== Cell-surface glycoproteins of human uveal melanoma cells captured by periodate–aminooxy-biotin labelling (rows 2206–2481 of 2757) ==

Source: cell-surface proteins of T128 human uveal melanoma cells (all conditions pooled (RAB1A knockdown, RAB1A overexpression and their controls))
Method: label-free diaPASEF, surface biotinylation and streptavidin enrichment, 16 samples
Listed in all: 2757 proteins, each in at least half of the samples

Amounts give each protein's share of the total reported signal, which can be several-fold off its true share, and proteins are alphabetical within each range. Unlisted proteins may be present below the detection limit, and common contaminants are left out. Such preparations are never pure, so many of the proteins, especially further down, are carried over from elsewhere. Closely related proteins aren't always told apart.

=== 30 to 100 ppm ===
ABHD12 Lysophosphatidylserine lipase ABHD12; usual location: endoplasmic reticulum
ABHD14B Putative protein-lysine deacylase ABHD14B; usual location: cytoplasm and nucleus
ACAD11 Acyl-CoA dehydrogenase family member 11; usual location: peroxisome and mitochondrion
ACAD8 Isobutyryl-CoA dehydrogenase, mitochondrial; usual location: mitochondrion
ACOT13 Acyl-coenzyme A thioesterase 13; usual location: cytoplasm and cytosol
ACTR10 Actin-related protein 10; usual location: cytoplasm and cytoskeleton
ACVR2B Activin receptor type-2B; usual location: cell membrane
ADNP Activity-dependent neuroprotector homeobox protein; usual location: nucleus and chromosome
AGFG1 Arf-GAP domain and FG repeat-containing protein 1; usual location: nucleus and cytoplasmic vesicle
AHNAK Neuroblast differentiation-associated protein AHNAK; usual location: nucleus
AIMP1 Aminoacyl tRNA synthase complex-interacting multifunctional protein 1; usual location: nucleus and cytoplasm
ALG1 Chitobiosyldiphosphodolichol beta-mannosyltransferase; usual location: endoplasmic reticulum
ALG11 GDP-Man:Man(3)GlcNAc(2)-PP-Dol alpha-1,2-mannosyltransferase; usual location: endoplasmic reticulum
ALPL Alkaline phosphatase, tissue-nonspecific isozyme; usual location: cell membrane and extracellular vesicle membrane
AMPD2 AMP deaminase 2
ANKLE2 Ankyrin repeat and LEM domain-containing protein 2; usual location: endoplasmic reticulum
ANLN Anillin; usual location: nucleus and cytoplasm
ANXA7 Annexin A7
AP3S1 AP-3 complex subunit sigma-1; usual location: Golgi and cytoplasmic vesicle membrane
ARF5 ADP-ribosylation factor 5; usual location: Golgi and cytoplasm
ARHGEF1 Rho guanine nucleotide exchange factor 1; usual location: cytoplasm and membrane
ARRB2 Beta-arrestin-2; usual location: cytoplasm and nucleus
ATN1 Atrophin-1; usual location: nucleus and cytoplasm
ATP2B4 Plasma membrane calcium-transporting ATPase 4; usual location: cell membrane and cell projection
ATP6V1C1 V-type proton ATPase subunit C 1; usual location: cytoplasmic vesicle and secretory vesicle
ATPAF1 ATP synthase mitochondrial F1 complex assembly factor 1; usual location: mitochondrion
AZGP1 Zinc-alpha-2-glycoprotein; usual location: secreted
BCKDHA 2-oxoisovalerate dehydrogenase subunit alpha, mitochondrial; usual location: mitochondrion
C1orf122 Uncharacterized protein C1orf122
CALR Calreticulin; usual location: endoplasmic reticulum and cytoplasm
CASK Peripheral plasma membrane protein CASK; usual location: nucleus and cytoplasm
CCAR2 Cell cycle and apoptosis regulator protein 2; usual location: nucleus and cytoplasm
CD109 CD109 antigen; usual location: cell membrane
CHD1L Chromodomain-helicase-DNA-binding protein 1-like; usual location: nucleus and chromosome
CHST3 Carbohydrate sulfotransferase 3; usual location: Golgi
CIAO2A Cytosolic iron-sulfur assembly component 2A; usual location: cytoplasm
CLASP1 CLIP-associating protein 1; usual location: cytoplasm and cytoskeleton
CLPTM1 Putative lipid scramblase CLPTM1; usual location: membrane
COG2 Conserved oligomeric Golgi complex subunit 2; usual location: Golgi
COPS5 COP9 signalosome complex subunit 5; usual location: cytoplasm and cytosol
COPS7A COP9 signalosome complex subunit 7a; usual location: cytoplasm and nucleus
COPS8 COP9 signalosome complex subunit 8; usual location: cytoplasm and nucleus
COQ5 2-methoxy-6-polyprenyl-1,4-benzoquinol methylase, mitochondrial; usual location: mitochondrion
COQ6 Ubiquinone biosynthesis monooxygenase COQ6, mitochondrial; usual location: mitochondrion and Golgi
CORO1C Coronin-1C; usual location: cell membrane and cell projection
COX5B Cytochrome c oxidase subunit 5B, mitochondrial; usual location: mitochondrion
COX6C Cytochrome c oxidase subunit 6C; usual location: mitochondrion
CPSF2 Cleavage and polyadenylation specificity factor subunit 2; usual location: nucleus
CPSF7 Cleavage and polyadenylation specificity factor subunit 7; usual location: nucleus and cytoplasm
CPT1A Carnitine O-palmitoyltransferase 1, liver isoform; usual location: mitochondrion
CRIM1 Cysteine-rich motor neuron 1 protein; usual location: secreted and cell membrane
CSNK1A1 Casein kinase I isoform alpha; usual location: cytoplasm and cytoskeleton
CSNK2A3/CSNK2A1 Casein kinase II subunit alpha 3
CSTF2 Cleavage stimulation factor subunit 2; usual location: nucleus
CUL4A Cullin-4A
CWF19L2 CWF19-like protein 2
CYB5R1 NADH-cytochrome b5 reductase 1; usual location: membrane
CYRIB CYFIP-related Rac1 interactor B; usual location: membrane and mitochondrion
DDX42 ATP-dependent RNA helicase DDX42; usual location: cytoplasm and nucleus
DHRS7 Dehydrogenase/reductase SDR family member 7; usual location: endoplasmic reticulum
DHX29 ATP-dependent RNA helicase DHX29; usual location: cytoplasm
DHX8 ATP-dependent RNA helicase DHX8; usual location: nucleus
DIAPH2 Protein diaphanous homolog 2; usual location: cytoplasm and cytosol
DISP1 Protein dispatched homolog 1; usual location: membrane
DKC1 H/ACA ribonucleoprotein complex subunit DKC1; usual location: nucleus and nucleolus
DNAJA3 DnaJ homolog subfamily A member 3, mitochondrial; usual location: mitochondrion and cytoplasm
DNAJB4 DnaJ homolog subfamily B member 4; usual location: cytoplasm and cell membrane
EMG1 Ribosomal RNA small subunit methyltransferase NEP1; usual location: nucleus and nucleolus
EMILIN3 EMILIN-3; usual location: secreted and extracellular space
ENDOD1 Endonuclease domain-containing 1 protein; usual location: secreted
ENPP4 Bis(5'-adenosyl)-triphosphatase ENPP4; usual location: cell membrane
EPB41L3 Band 4.1-like protein 3; usual location: cytoplasm and cytoskeleton
ERI3 ERI1 exoribonuclease 3
EXOSC5 Exosome complex component RRP46; usual location: nucleus and nucleolus
FAM91A1 Protein FAM91A1; usual location: Golgi and cytoplasmic vesicle
FAT1 Protocadherin Fat 1; usual location: cell membrane and nucleus
FAT3 Protocadherin Fat 3; usual location: membrane
FLNC Filamin-C; usual location: cytoplasm and membrane
FLOT2 Flotillin-2; usual location: cell membrane and membrane
FTSJ3 pre-rRNA 2'-O-ribose RNA methyltransferase FTSJ3; usual location: nucleus and nucleolus
GALE UDP-glucose 4-epimerase
GATB Glutamyl-tRNA(Gln) amidotransferase subunit B, mitochondrial; usual location: mitochondrion
GET1 Guided entry of tail-anchored proteins factor 1; usual location: endoplasmic reticulum
GLOD4 Glyoxalase domain-containing protein 4; usual location: mitochondrion
GLUD1 Glutamate dehydrogenase 1, mitochondrial; usual location: mitochondrion and endoplasmic reticulum
GNE Bifunctional UDP-N-acetylglucosamine 2-epimerase/N-acetylmannosamine kinase; usual location: cytoplasm and cytosol
GPHN Gephyrin; usual location: postsynaptic cell membrane and cell membrane
GPM6A Neuronal membrane glycoprotein M6-a; usual location: cell membrane and cell projection
GRWD1 Glutamate-rich WD repeat-containing protein 1; usual location: nucleus and nucleolus
GSTO1 Glutathione S-transferase omega-1; usual location: cytoplasm and cytosol
HAUS4 HAUS augmin-like complex subunit 4; usual location: cytoplasm and cytoskeleton
HDHD3 Haloacid dehalogenase-like hydrolase domain-containing protein 3
HMGCR 3-hydroxy-3-methylglutaryl-coenzyme A reductase; usual location: endoplasmic reticulum and peroxisome
HNRNPC Heterogeneous nuclear ribonucleoproteins C1/C2; usual location: nucleus
HSPE1 10 kDa heat shock protein, mitochondrial; usual location: mitochondrion
HSPG2 Basement membrane-specific heparan sulfate proteoglycan core protein; usual location: secreted and extracellular space
IFT27 Intraflagellar transport protein 27 homolog; usual location: cell projection and cilium
IGDCC3 Immunoglobulin superfamily DCC subclass member 3; usual location: membrane
INTS1 Integrator complex subunit 1; usual location: nucleus
INTS2 Integrator complex subunit 2; usual location: nucleus and cytoplasm
INTS3 Integrator complex subunit 3; usual location: nucleus and cytoplasm
IQGAP3 Ras GTPase-activating-like protein IQGAP3
IWS1 Protein IWS1 homolog; usual location: nucleus
KBTBD6 Kelch repeat and BTB domain-containing protein 6; usual location: cytoplasm and nucleus
KCTD12 BTB/POZ domain-containing protein KCTD12; usual location: presynaptic cell membrane and postsynaptic cell membrane
KDELR1/KDELR2 ER lumen protein-retaining receptor 1; usual location: Golgi and cytoplasmic vesicle
KIDINS220 Kinase D-interacting substrate of 220 kDa; usual location: membrane and late endosome
KIF4A Chromosome-associated kinesin KIF4A; usual location: nucleus and cytoplasm
KIFC1 Kinesin-like protein KIFC1; usual location: nucleus and cytoplasm
LATS1 Serine/threonine-protein kinase LATS1; usual location: cytoplasm and cytoskeleton
LCMT1 Leucine carboxyl methyltransferase 1
LGALS7 Galectin-7; usual location: cytoplasm and nucleus
LIG1 DNA ligase 1; usual location: nucleus
LIG3 DNA ligase 3; usual location: mitochondrion and nucleus
LRWD1 Leucine-rich repeat and WD repeat-containing protein 1; usual location: nucleus and chromosome
LSG1 Large subunit GTPase 1 homolog; usual location: cytoplasm and endoplasmic reticulum
LSS Lanosterol synthase; usual location: endoplasmic reticulum
LTBP1 Latent-transforming growth factor beta-binding protein 1; usual location: secreted and extracellular space
MAP1S Microtubule-associated protein 1S; usual location: nucleus and cytoplasm
MAP2K3 Dual specificity mitogen-activated protein kinase kinase 3
MAVS Mitochondrial antiviral-signaling protein; usual location: mitochondrion and peroxisome
MBOAT7 Membrane-bound acylglycerophosphatidylinositol O-acyltransferase MBOAT7; usual location: endoplasmic reticulum
MLLT1 Protein ENL; usual location: nucleus
MMUT Methylmalonyl-CoA mutase, mitochondrial; usual location: mitochondrion and cytoplasm
MPG DNA-3-methyladenine glycosylase; usual location: cytoplasm and mitochondrion
MPP1 55 kDa erythrocyte membrane protein; usual location: cell membrane and cell projection
MRE11 Double-strand break repair protein MRE11; usual location: nucleus and chromosome
MRPL9 Large ribosomal subunit protein bL9m; usual location: mitochondrion
MRPS28 Small ribosomal subunit protein bS1m; usual location: mitochondrion
MRPS31 Small ribosomal subunit protein mS31; usual location: mitochondrion
MSTO1 Protein misato homolog 1; usual location: mitochondrion and cytoplasm
MTX3 Metaxin-3; usual location: mitochondrion
NACC1 Nucleus accumbens-associated protein 1; usual location: nucleus and cytoplasm
NCAPG2 Condensin-2 complex subunit G2; usual location: nucleus
NCOR1 Nuclear receptor corepressor 1; usual location: nucleus
NDRG1 Protein NDRG1; usual location: cytoplasm and cytosol
NDUFA7 NADH dehydrogenase [ubiquinone] 1 alpha subcomplex subunit 7; usual location: mitochondrion
NDUFAF7 Protein arginine methyltransferase NDUFAF7, mitochondrial; usual location: mitochondrion
NEDD4L E3 ubiquitin-protein ligase NEDD4-like; usual location: cytoplasm and Golgi
NELFA Negative elongation factor A; usual location: nucleus
NELFCD Negative elongation factor C/D; usual location: nucleus
NELFE Negative elongation factor E; usual location: nucleus and chromosome
NF1 Neurofibromin; usual location: nucleus and nucleolus
NIPBL Nipped-B-like protein; usual location: nucleus and chromosome
NISCH Nischarin; usual location: cell membrane and cytoplasm
NLN Neurolysin, mitochondrial; usual location: mitochondrion and cytoplasm
NMT1 Glycylpeptide N-tetradecanoyltransferase 1; usual location: cytoplasm and cytosol
NOC2L Nucleolar complex protein 2 homolog; usual location: nucleus and nucleoplasm
NOL11 Nucleolar protein 11; usual location: nucleus and nucleolus
NPTX1 Neuronal pentraxin-1; usual location: secreted and cytoplasmic vesicle
NSUN5 28S rRNA (cytosine-C(5))-methyltransferase; usual location: nucleus and nucleolus
NT5C3A Cytosolic 5'-nucleotidase 3A; usual location: cytoplasm and endoplasmic reticulum
NUDT21 Cleavage and polyadenylation specificity factor subunit 5; usual location: nucleus and cytoplasm
NUFIP2 FMR1-interacting protein NUFIP2; usual location: nucleus and cytoplasm
NUMB Protein numb homolog; usual location: cell membrane and endosome membrane
NUP54 Nucleoporin p54; usual location: nucleus and nuclear pore complex
OGFR Opioid growth factor receptor; usual location: cytoplasm and nucleus
OMD Osteomodulin; usual location: secreted and extracellular space
ORC3 Origin recognition complex subunit 3; usual location: nucleus and chromosome
OSBPL8 Oxysterol-binding protein-related protein 8; usual location: endoplasmic reticulum and nucleus
P4HA2 Prolyl 4-hydroxylase subunit alpha-2; usual location: endoplasmic reticulum
PABPC4 Polyadenylate-binding protein 4; usual location: cytoplasm
PAK4 Serine/threonine-protein kinase PAK 4; usual location: cytoplasm
PALLD Palladin; usual location: cytoplasm and cytoskeleton
PANK4 4'-phosphopantetheine phosphatase; usual location: cytoplasm
PATL1 Protein PAT1 homolog 1; usual location: cytoplasm and p-body
PCDH17 Protocadherin-17; usual location: cell membrane
PCDHGA11 Protocadherin gamma-A11; usual location: cell membrane
PDF Peptide deformylase, mitochondrial; usual location: mitochondrion
PDHX Pyruvate dehydrogenase protein X component, mitochondrial; usual location: mitochondrion
PEX11B Peroxisomal membrane protein 11B; usual location: peroxisome
PFKFB2 6-phosphofructo-2-kinase/fructose-2,6-bisphosphatase 2
PGAM1 Phosphoglycerate mutase 1
PIGS GPI-anchor transamidase component PIGS; usual location: endoplasmic reticulum
PIK3C3 Phosphatidylinositol 3-kinase catalytic subunit type 3; usual location: midbody and late endosome
PIP5K1A Phosphatidylinositol 4-phosphate 5-kinase type-1 alpha; usual location: cell membrane and cytoplasm
PKN2 Serine/threonine-protein kinase N2; usual location: cytoplasm and nucleus
PNISR Arginine/serine-rich protein PNISR; usual location: nucleus
POFUT1 GDP-fucose protein O-fucosyltransferase 1; usual location: endoplasmic reticulum
POLG DNA polymerase subunit gamma-1; usual location: mitochondrion
POLR1B DNA-directed RNA polymerase I subunit RPA2; usual location: nucleus and nucleolus
POP1 Ribonucleases P/MRP protein subunit POP1; usual location: nucleus and nucleolus
PPIL1 Peptidyl-prolyl cis-trans isomerase-like 1; usual location: nucleus
PPP6R1 Serine/threonine-protein phosphatase 6 regulatory subunit 1; usual location: cytoplasm
PSMB2 Proteasome subunit beta type-2; usual location: cytoplasm and nucleus
PSMD1 26S proteasome non-ATPase regulatory subunit 1
PSME4 Proteasome activator complex subunit 4; usual location: cytoplasm and cytosol
PSMG3 Proteasome assembly chaperone 3
PSPC1 Paraspeckle component 1; usual location: nucleus and nucleolus
PTCD1 Pentatricopeptide repeat-containing protein 1, mitochondrial; usual location: mitochondrion
PTRHD1 Putative peptidyl-tRNA hydrolase PTRHD1
PUF60 Poly(U)-binding-splicing factor PUF60; usual location: nucleus
PUS1 Pseudouridylate synthase 1 homolog; usual location: mitochondrion and nucleus
QKI KH domain-containing RNA-binding protein QKI; usual location: nucleus and cytoplasm
RAB3GAP1 Rab3 GTPase-activating protein catalytic subunit; usual location: cytoplasm and endoplasmic reticulum
RABGAP1 Rab GTPase-activating protein 1; usual location: cytoplasm and cytosol
RALGAPB Ral GTPase-activating protein subunit beta
RBM17 Splicing factor 45; usual location: nucleus
REEP4 Receptor expression-enhancing protein 4; usual location: endoplasmic reticulum
REPIN1 DNA-binding protein REPIN1; usual location: nucleus and cytoplasm
RHOT1 Mitochondrial Rho GTPase 1; usual location: mitochondrion
RHOT2 Mitochondrial Rho GTPase 2; usual location: mitochondrion
RIF1 Telomere-associated protein RIF1; usual location: nucleus and chromosome
RIOK2 Serine/threonine-protein kinase RIO2; usual location: cytoplasm
RNF20 E3 ubiquitin-protein ligase BRE1A; usual location: nucleus
RNF214 RING finger protein 214
ROCK2 Rho-associated protein kinase 2; usual location: cytoplasm and cell membrane
RPAP3 RNA polymerase II-associated protein 3
RPRD1B Regulation of nuclear pre-mRNA domain-containing protein 1B; usual location: nucleus
RRBP1 Ribosome-binding protein 1; usual location: endoplasmic reticulum
RSRC1 Serine/Arginine-related protein 53; usual location: nucleus and cytoplasm
S100A11 Protein S100-A11; usual location: cytoplasm and nucleus
SCARB2 Lysosome membrane protein 2; usual location: lysosome
SCML2 Sex comb on midleg-like protein 2; usual location: nucleus
SCYL2 SCY1-like protein 2; usual location: cytoplasmic vesicle and clathrin-coated vesicle
SF1 Splicing factor 1; usual location: nucleus
SH3GLB1 Endophilin-B1; usual location: cytoplasm and Golgi
SIN3A Paired amphipathic helix protein Sin3a; usual location: nucleus and nucleolus
SKIC2 Superkiller complex protein 2; usual location: nucleus and cytoplasm
SLC11A2 Natural resistance-associated macrophage protein 2; usual location: early endosome membrane and apical cell membrane
SLC33A1 Acetyl-coenzyme A transporter 1; usual location: endoplasmic reticulum
SLC35C1 GDP-fucose transporter 1; usual location: Golgi
SLC4A11 Solute carrier family 4 member 11; usual location: cell membrane and basolateral cell membrane
SLK STE20-like serine/threonine-protein kinase; usual location: cytoplasm
SMC3 Structural maintenance of chromosomes protein 3; usual location: nucleus and chromosome
SMG1 Serine/threonine-protein kinase SMG1; usual location: nucleus and cytoplasm
SMG7 Nonsense-mediated mRNA decay factor SMG7; usual location: cytoplasm and nucleus
SNRPE Small nuclear ribonucleoprotein E; usual location: cytoplasm and cytosol
SPDL1 Protein Spindly; usual location: cytoplasm and cytoskeleton
SPOCK1 Testican-1; usual location: secreted and extracellular space
SRPK1 SRSF protein kinase 1; usual location: cytoplasm and nucleus
SSR1 Translocon-associated protein subunit alpha; usual location: endoplasmic reticulum
STOM Stomatin; usual location: cell membrane and cytoplasm
STRN4 Striatin-4; usual location: cytoplasm
SUGP1 SURP and G-patch domain-containing protein 1; usual location: nucleus
TAMM41 Phosphatidate cytidylyltransferase, mitochondrial; usual location: mitochondrion
TBC1D13 TBC1 domain family member 13; usual location: membrane and cytoplasm
TENM1 Teneurin-1; usual location: cell membrane and nucleus
TFAM Transcription factor A, mitochondrial; usual location: mitochondrion
THOP1 Thimet oligopeptidase; usual location: cytoplasm
TK1 Thymidine kinase, cytosolic; usual location: cytoplasm
TMED9 Transmembrane emp24 domain-containing protein 9; usual location: endoplasmic reticulum and Golgi
TMEM106B Transmembrane protein 106B; usual location: late endosome membrane and lysosome
TMEM214 Transmembrane protein 214; usual location: endoplasmic reticulum
TMEM219 Insulin-like growth factor-binding protein 3 receptor; usual location: cell membrane
TNIP1 TNFAIP3-interacting protein 1; usual location: cytoplasm and nucleus
TP53BP2 Apoptosis-stimulating of p53 protein 2; usual location: cytoplasm and perinuclear region
TP53RK EKC/KEOPS complex subunit TP53RK; usual location: cytoplasm and nucleus
TPT1 Translationally-controlled tumor protein; usual location: cytoplasm
TRABD TraB domain-containing protein
TRIM24 Transcription intermediary factor 1-alpha; usual location: nucleus and cytoplasm
TRRAP Transformation/transcription domain-associated protein; usual location: nucleus
TSG101 Tumor susceptibility gene 101 protein; usual location: cytoplasm and early endosome membrane
TTC39C Tetratricopeptide repeat protein 39C
TTMP TPA-induced transmembrane protein; usual location: endoplasmic reticulum and cell membrane
ULK3 Serine/threonine-protein kinase ULK3; usual location: cytoplasm
USP48 Ubiquitin carboxyl-terminal hydrolase 48; usual location: cytoplasm and nucleus
VAC14 Protein VAC14 homolog; usual location: endosome membrane and microsome membrane
VCL Vinculin; usual location: cell membrane and cell junction
VIM Vimentin; usual location: cytoplasm and cytoskeleton
VIPR1 Vasoactive intestinal polypeptide receptor 1; usual location: cell membrane
VPS13C Intermembrane lipid transfer protein VPS13C; usual location: mitochondrion and lipid droplet
VPS33A Vacuolar protein sorting-associated protein 33A; usual location: cytoplasmic vesicle and late endosome membrane
VPS33B Vacuolar protein sorting-associated protein 33B; usual location: late endosome membrane and lysosome
VPS4B Vacuolar protein sorting-associated protein 4B; usual location: late endosome membrane
VPS53 Vacuolar protein sorting-associated protein 53 homolog; usual location: Golgi and endosome membrane
WARS1 Tryptophan--tRNA ligase, cytoplasmic; usual location: cytoplasm
WDFY1 WD repeat and FYVE domain-containing protein 1; usual location: early endosome
WDR26 WD repeat-containing protein 26; usual location: cytoplasm and nucleus
WNT5A Protein Wnt-5a; usual location: secreted and extracellular space
XAB2 Pre-mRNA-splicing factor SYF1; usual location: nucleus
YARS2 Tyrosine--tRNA ligase, mitochondrial; usual location: mitochondrion
YIPF5 Protein YIPF5; usual location: endoplasmic reticulum and Golgi
YME1L1 ATP-dependent zinc metalloprotease YME1L1; usual location: mitochondrion
YTHDC2 3'-5' RNA helicase YTHDC2; usual location: cytoplasm and perinuclear region
ZNF768 Zinc finger protein 768; usual location: nucleus and chromosome